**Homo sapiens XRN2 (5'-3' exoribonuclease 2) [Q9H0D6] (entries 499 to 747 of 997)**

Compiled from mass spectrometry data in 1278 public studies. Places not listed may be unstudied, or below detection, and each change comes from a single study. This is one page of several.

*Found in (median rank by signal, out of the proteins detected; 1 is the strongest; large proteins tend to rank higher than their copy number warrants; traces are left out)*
* NCI-H2030 cells; rank 1400 of 5600 (2 studies, 1300 to 1600)
* pancreatic tumor; rank 1700 of 7600 (3 studies, 1700 to 1900)
* KGN cells; rank 1200 of 4100 (3 studies, 1200 to 2000)
* C-33 A cells; rank 720 of 1400 (1 study)
* HLE-B3 cells; rank 1300 of 4600 (1 study)
* myotubes; rank 1100 of 3500 (2 studies, 900 to 1400)
* NCM460 cells; rank 710 of 1300 (1 study)
* HPDE cells; rank 980 of 2500 (1 study)
* oral squamous cell carcinoma; rank 1300 of 4600 (1 study)
* HGEK-16 gingival keratinocytes (Homo sapiens with Aggregatibacter aphrophilus with Aggregatibacter actinomycetemcomitans); rank 1100 of 3300 (1 study)
* MKN cells; rank 920 of 2200 (1 study)
* podocytes; rank 1000 of 2700 (2 studies, 890 to 1100)
* jejunal enteroids; rank 1600 of 6700 (1 study)
* H1299 cells; rank 1700 of 7300 (3 studies, 700 to 3000)
* pancreatic neuroendocrine neoplasm; rank 1600 of 7000 (1 study)
* Capan-2 cells; rank 970 of 2400 (3 studies, 930 to 1400)
* CaOV3 cells; rank 1400 of 5000 (1 study)
* Huh7 cells (Homo sapiens with Dengue virus); rank 840 of 1800 (1 study)
* lung endothelial cells; rank 1800 of 8500 (1 study)
* Huh7 cells (Homo sapiens with Poliovirus); rank 840 of 1800 (1 study)
* prostate cancer organoids; rank 1700 of 7100 (1 study)
* gingival epithelial cells; rank 670 of 1100 (1 study)
* brain microvascular endothelial cells; rank 1400 of 4900 (5 studies, 840 to 1600)
* RPE1 cells; rank 1100 of 3000 (5 studies, 750 to 1800)
* SNU-387 cells; rank 1600 of 6300 (2 studies, 1400 to 1800)
* epithelial cells; rank 1100 of 2900 (1 study)
* Calu-3 cells; rank 1700 of 7400 (2 studies, 1100 to 2400)
* HFF-1 cells; rank 1400 of 4700 (4 studies, 1000 to 1600)
* intestine; rank 1000 of 2600 (1 study)
* DAOY cells; rank 1600 of 5900 (2 studies, 1100 to 2000)
* C3A cells; rank 1200 of 3400 (1 study)
* synovial membrane; rank 1700 of 7000 (1 study)
* NUGC cells; rank 960 of 2200 (1 study)
* kidney endothelial cells; rank 1900 of 8500 (1 study)
* SUP-T1 cells; rank 1100 of 2700 (2 studies, 740 to 1400)
* bone marrow stromal stem cells; rank 1200 of 3700 (1 study)
* trophectoderm stem cells; rank 1100 of 3000 (1 study)
* myocardium; rank 1600 of 6000 (1 study)
* small airway; rank 1100 of 2600 (1 study)
* MDA-MB-415 cells; rank 1300 of 4000 (1 study)
* hCMEC/D3 cells; rank 1600 of 5500 (2 studies, 1400 to 1700)
* HCC38 cells; rank 650 of 960 (1 study)
* HPAC cells; rank 1000 of 2400 (3 studies, 830 to 1100)
* neural stem cell spheroids; rank 1100 of 2600 (1 study)
* H1975 cells; rank 1200 of 3000 (1 study)
* OE19 cells; rank 1200 of 3200 (1 study)
* RERF-LC-KJ cells; rank 1200 of 3300 (1 study)
* monocyte-derived macrophages; rank 1500 of 5000 (8 studies, middle half 1300 to 1900)
* placenta barrier model; rank 1800 of 7000 (1 study)
* stem cell-derived islets; rank 1500 of 4700 (1 study)
* B cells; rank 1200 of 2900 (3 studies, 810 to 1300)
* choroid plexus organoids; rank 1700 of 6300 (1 study)
* liver endothelial cells; rank 2000 of 8400 (1 study)
* umbilical cord blood; rank 1000 of 2200 (1 study)
* keratinocytes; rank 1400 of 4100 (6 studies, 760 to 2300)
* patient-derived glioblastoma cells; rank 1400 of 4100 (1 study)
* aortic endothelial cells; rank 1700 of 6100 (2 studies)
* HGEK-16 gingival keratinocytes (Homo sapiens with Aggregatibacter actinomycetemcomitans); rank 1200 of 3300 (1 study)
* H4 neuroglioma cells; rank 1300 of 3500 (1 study)
* imBMEP-A cells; rank 1300 of 3500 (1 study)
* U-87 MG cells; rank 1600 of 5200 (4 studies, 1400 to 1800)
* brain organoids (Homo sapiens with Oropouche virus); rank 1600 of 5200 (1 study)
* bone marrow leukemic blasts; rank 1000 of 2200 (1 study)
* SUIT-2 cells; rank 1100 of 2300 (2 studies, 920 to 1200)
* glioblastoma primary cells; rank 1300 of 3200 (1 study)
* Hs 766T cells; rank 1100 of 2400 (2 studies, 1000 to 1100)
* AMO-1 cells; rank 1400 of 3900 (2 studies, 1200 to 1600)
* PL45 cells; rank 1100 of 2500 (1 study)
* bone marrow; rank 1400 of 3800 (2 studies, 1100 to 1700)
* endometrium; rank 1400 of 4000 (1 study)
* exocrine pancreas; rank 1700 of 5800 (2 studies, 1600 to 1800)
* pancreas; rank 1500 of 4500 (5 studies, 460 to 2000)
* hepatocyte spheroids; rank 1400 of 3700 (1 study)
* prostate tumor xenograft; rank 880 of 1500 (1 study)
* CFPAC-1 cells; rank 1100 of 2200 (2 studies, 900 to 1200)
* hematopoietic stem cells; rank 1400 of 3500 (1 study)
* granulosa cells; rank 1500 of 4000 (4 studies, 1300 to 2000)
* meibomian gland carcinoma cells; rank 1400 of 3800 (1 study)
* iPSC-derived astrocytes (Homo sapiens with JC polyomavirus); rank 2000 of 7600 (1 study)
* NCI-H292 cells; rank 1800 of 6000 (1 study)
* cardiac endothelial cells; rank 2100 of 8400 (1 study)
* SK-HEP-1 cells; rank 1400 of 3600 (1 study)
* blood outgrowth endothelial cells; rank 2100 of 8300 (1 study)
* SiHa cells; rank 880 of 1400 (1 study)
* iPSC-derived cardioids; rank 1600 of 4600 (1 study)
* induced hepatocytes; rank 1800 of 5900 (1 study)
* induced neurons; rank 1800 of 5900 (5 studies, 1500 to 2500)
* 143B cells; rank 1600 of 4500 (1 study)
* 786-O cells; rank 1000 of 1900 (2 studies, 950 to 1100)
* articular chondrocytes; rank 2000 of 7200 (1 study)
* bone marrow mesenchymal progenitor cells; rank 1400 of 3500 (1 study)
* bronchial epithelial cells (Homo sapiens with Severe acute respiratory syndrome coronavirus 2); rank 1700 of 5400 (1 study)
* umbilical vein endothelial cells; rank 1700 of 5400 (5 studies, 1100 to 2000)
* myospheres; rank 1200 of 2500 (1 study)
* meningioma; rank 1100 of 2100 (1 study)
* nasal mucosa; rank 1500 of 4000 (1 study)
* iPSC-derived macrophages; rank 1600 of 4500 (4 studies, 1000 to 1900)
* colorectal tumor; rank 1500 of 4000 (5 studies, 1100 to 3100)
* microglia; rank 2000 of 7200 (1 study)
* monocytes (Homo sapiens with Zika virus); rank 1300 of 2800 (1 study)
* cultured adipocytes; rank 1900 of 6000 (1 study)
* synovial fibroblasts; rank 1900 of 6000 (1 study)
* lung; rank 1800 of 5300 (6 studies, 700 to 2500)
* melanoma tumor; rank 1300 of 2700 (1 study)
* lung tumor; rank 1700 of 4700 (5 studies, 1000 to 3400)
* pancreatic islets; rank 1700 of 4700 (3 studies, 1700 to 2000)
* pancreatic tumor epithelium; rank 1400 of 3200 (1 study)
* 3D bone model; rank 1400 of 3300 (1 study)
* monocytes; rank 1300 of 2900 (4 studies, 660 to 1500)
* iPSC-derived neurons; rank 2000 of 6800 (6 studies, 470 to 3400)
* cardiac microtissue; rank 1400 of 3300 (1 study)
* mature monocyte-derived dendritic cells (Homo sapiens with human herpesvirus 1); rank 1500 of 3800 (1 study)
* kidney organoids; rank 1600 of 3800 (2 studies, 1300 to 1800)
* esophagus; rank 1700 of 4600 (4 studies, 990 to 2400)
* colorectal adenoma; rank 1800 of 5200 (2 studies, 1700 to 1900)
* iPSC-derived neural stem cells (Homo sapiens with Zika virus); rank 980 of 1500 (1 study)
* bronchial epithelial cells (Homo sapiens with Severe acute respiratory syndrome-related coronavirus); rank 1900 of 5400 (1 study)
* dermal fibroblasts; rank 1900 of 5700 (9 studies, middle half 1300 to 2000)
* midbrain organoids; rank 2000 of 6300 (1 study)
* intestinal epithelial cell monolayers; rank 1900 of 5500 (1 study)
* iPSC-derived cortical neurons; rank 1900 of 5500 (2 studies, 1700 to 2000)
* iPSC-derived neural stem cells; rank 1000 of 1500 (1 study)
* mature monocyte-derived dendritic cells; rank 1600 of 3800 (1 study)
* ovarian carcinoma; rank 1700 of 4400 (1 study)
* bone marrow mesenchymal stromal cells; rank 1800 of 4800 (2 studies)
* PC-3 and PC-3M cells; rank 1300 of 2600 (1 study)
* coronary artery endothelial cells; rank 1800 of 4700 (3 studies, 1700 to 2000)
* Tig120 fibroblasts; rank 1500 of 3500 (1 study)
* Huh7 xenograft tumor (Homo sapiens with Mus musculus); rank 1700 of 4400 (1 study)
* SU-DIPGXIII cells; rank 1300 of 2600 (1 study)
* adipose tissue mast cells; rank 1400 of 3000 (1 study)
* pancreatic stroma; rank 1900 of 5300 (1 study)
* cortical organoids; rank 1800 of 4900 (4 studies, 1400 to 2200)
* interventricular septum; rank 2000 of 5400 (1 study)
* iPSC-derived neural stem cells (Homo sapiens with Dengue virus); rank 1000 of 1500 (1 study)
* frontal lobe; rank 1400 of 3000 (1 study)
* cardiac fibroblasts; rank 1300 of 2400 (1 study)
* skin fibroblasts; rank 1700 of 4300 (8 studies, middle half 1600 to 2500)
* HCC1937 cells; rank 1700 of 4100 (1 study)
* breast; rank 2200 of 6600 (2 studies, 1000 to 3300)
* bronchial epithelial cells; rank 1600 of 3700 (3 studies, 950 to 1900)
* epidermis; rank 1400 of 2600 (1 study)
* adipose-derived stem cells; rank 1500 of 3100 (1 study)
* LN-18 cells; rank 1300 of 2300 (1 study)
* thyroid gland; rank 1700 of 4100 (2 studies, 1400 to 2000)
* IMR-90 cells; rank 2300 of 7500 (1 study)
* kidney; rank 1700 of 3900 (5 studies, 1200 to 1900)
* germinal vesicle oocytes; rank 2100 of 6000 (1 study)
* OCI cells; rank 1500 of 2900 (1 study)
* epidermal keratinocytes; rank 1600 of 3400 (2 studies)
* placental villi (Homo sapiens with Zika virus); rank 1600 of 3200 (1 study)
* proximal tubular epithelial cells; rank 2200 of 6400 (1 study)
* monocyte-derived mature dendritic cells (Homo sapiens with Human alphaherpesvirus 1); rank 1700 of 3900 (1 study)
* H460 cells; rank 1900 of 4800 (2 studies, 1000 to 2800)
* monocyte-derived mature dendritic cells; rank 1800 of 3900 (1 study)
* rectal cancer; rank 1800 of 4000 (1 study)
* blood neutrophils; rank 1800 of 3900 (8 studies, middle half 1300 to 1900)
* colon goblet cells; rank 2300 of 6800 (1 study)
* circulating osteoprogenitor cells; rank 1500 of 2900 (1 study)
* LGG275 astrocytoma cells; rank 2100 of 5300 (1 study)
* HFF-1 cells (Homo sapiens with Monkeypox virus); rank 1600 of 3000 (1 study)
* dental pulp stem cells; rank 1900 of 4400 (1 study)
* HCT-15 cells; rank 2200 of 5900 (2 studies, 1100 to 3300)
* skeletal muscle fibers; rank 1500 of 2800 (2 studies, 1200 to 1900)
* urinary bladder; rank 2000 of 4600 (1 study)
* mature monocyte-derived dendritic cells (Homo sapiens with human herpesvirus 2); rank 1800 of 3800 (1 study)
* air-liquid interface bronchial epithelial cultures (Homo sapiens with Rhinovirus C); rank 1300 of 1900 (1 study)
* H1688 cells; rank 1400 of 2200 (1 study)
* HMEC-1 cells; rank 1700 of 3300 (1 study)
* colon mucosa; rank 1800 of 3700 (4 studies, 1200 to 2200)
* cytotrophoblast progenitor cells; rank 1600 of 2900 (1 study)
* skeletal muscle myotubes; rank 1700 of 3300 (1 study)
* exocrine pancreas parenchyma; rank 1500 of 2500 (1 study)
* placental villi; rank 1700 of 3200 (1 study)
* colon; rank 2000 of 4400 (5 studies, 1800 to 2300)
* limbal epithelial stem cells; rank 1900 of 4100 (1 study)
* epidermis of skin equivalent; rank 1800 of 3700 (1 study)
* primary hepatocytes; rank 2200 of 5400 (2 studies, 2000 to 2400)
* cardiac organoids; rank 2200 of 5200 (2 studies, 2000 to 2400)
* pheochromocytoma cells; rank 1800 of 3600 (1 study)
* nasal epithelium ALI culture; rank 2000 of 4300 (1 study)
* teratoma; rank 1800 of 3400 (1 study)
* nasal epithelium ALI culture (Homo sapiens with Severe acute respiratory syndrome coronavirus 2); rank 2000 of 4300 (1 study)
* skin; rank 2000 of 4200 (6 studies, 880 to 3800)
* KURAMOCHI cells; rank 2200 of 5100 (1 study)
* skin mast cells; rank 1700 of 2900 (1 study)
* esophageal epithelium; rank 1500 of 2500 (1 study)
* carotid artery; rank 1400 of 2200 (1 study)
* pleura; rank 2300 of 5500 (1 study)
* monocyte-derived dendritic cells; rank 1400 of 2100 (1 study)
* macrophages; rank 1900 of 3600 (2 studies, 1800 to 2000)
* HepaRG cells; rank 1500 of 2300 (2 studies, 1300 to 1700)
* neutrophils; rank 1800 of 3100 (4 studies, 840 to 2600)
* skin-derived mast cells; rank 2000 of 4100 (1 study)
* hepatocytes; rank 2200 of 4800 (4 studies, 1600 to 2300)
* head and neck squamous cell carcinoma tumor; rank 3000 of 9200 (1 study)
* myoblasts; rank 1600 of 2700 (2 studies, 1300 to 2000)
* skin organoid epidermis; rank 2700 of 7100 (1 study)
* PANC-1 and stellate cell co-culture; rank 1500 of 2200 (1 study)
* iPSC-derived dopaminergic neurons; rank 3000 of 8800 (1 study)
* intestinal organoid monolayers (Homo sapiens with microbial community); rank 2600 of 6300 (1 study)
* stratum corneum; rank 1900 of 3500 (1 study)
* amniotic fluid cells; rank 1700 of 2700 (1 study)
* jejunal mucosa; rank 2600 of 6400 (1 study)
* internal thoracic artery endothelial cells; rank 1800 of 3000 (1 study)
* intrahepatic cholangiocarcinoma cell lines; rank 1700 of 2700 (1 study)
* monocyte-derived mature dendritic cells (Homo sapiens with Human alphaherpesvirus 2); rank 2000 of 3900 (1 study)
* jejunal enterocytes; rank 2600 of 6200 (1 study)
* dentate gyrus; rank 2300 of 4900 (1 study)
* neuroepithelial stem cells; rank 1900 of 3200 (1 study)
* ileum; rank 2000 of 3500 (1 study)
* myoblasts (Homo sapiens with Zika virus); rank 1900 of 3300 (1 study)
* differentiated neurons; rank 1900 of 3200 (1 study)
* pancreatic ductal adenocarcinoma xenograft (Homo sapiens with Mus musculus); rank 1800 of 2800 (1 study)
* liver spheroids; rank 2600 of 5900 (1 study)
* paraganglioma; rank 2000 of 3500 (1 study)
* SGBS preadipocytes; rank 1700 of 2600 (1 study)
* glioblastoma tumor; rank 1900 of 3100 (1 study)
* brain; rank 2600 of 5700 (2 studies, 2400 to 2900)
* HFF cells infected with parasites (Toxoplasma gondii with Homo sapiens); rank 2200 of 4000 (1 study)
* hepatic progenitor cells; rank 2100 of 3400 (1 study)
* 2-cell embryo; rank 2800 of 6100 (1 study)
* olfactory mucosa; rank 2100 of 3300 (1 study)
* soleus muscle; rank 2800 of 5800 (1 study)
* QH cells; rank 2200 of 3500 (1 study)
* hepatocyte-like cells; rank 2100 of 3300 (1 study)
* heart left ventricle; rank 3000 of 6800 (2 studies, 2600 to 3500)
* intracellular in epithelial cells (Pseudomonas aeruginosa with Homo sapiens); rank 2400 of 4200 (1 study)
* liver; rank 2600 of 4800 (16 studies, middle half 1800 to 2800)
* craniopharyngioma; rank 2300 of 3600 (1 study)
* pelvis; rank 2900 of 5400 (1 study)
* vertebra; rank 3100 of 5700 (1 study)
* iPSC-derived midbrain dopaminergic neurons; rank 3500 of 6800 (2 studies, 3100 to 3900)
* anterior lens capsule; rank 3200 of 5500 (1 study)
* cerebral cortex; rank 3100 of 5200 (2 studies, 2600 to 3700)
* skull; rank 3100 of 5100 (1 study)
* skeletal muscle; rank 3200 of 5100 (1 study)
* hippocampal graft (Homo sapiens with Mus musculus); rank 3900 of 7600 (1 study)
* left ventricle; rank 3500 of 6200 (3 studies, 1200 to 3600)
* bile duct; rank 3100 of 4600 (1 study)
* right atrium; rank 3400 of 5200 (2 studies, 3100 to 3600)
* white matter; rank 4100 of 6900 (1 study)
* left atrium; rank 3600 of 5300 (1 study)
* prefrontal cortex; rank 5000 of 8500 (1 study)
* thoracic aorta; rank 4600 of 6800 (1 study)

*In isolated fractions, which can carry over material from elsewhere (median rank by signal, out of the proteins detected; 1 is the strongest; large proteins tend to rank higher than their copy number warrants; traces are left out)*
* 16HBE14o- cells, microvesicles; rank 130 of 3800 (1 study)
* fibroblasts, nucleus; rank 180 of 6600 (1 study)
* fibroblasts, nucleus (Homo sapiens with Murine respirovirus); rank 180 of 6600 (1 study)
* naive pluripotent stem cells, chromatin; rank 200 of 5600 (1 study)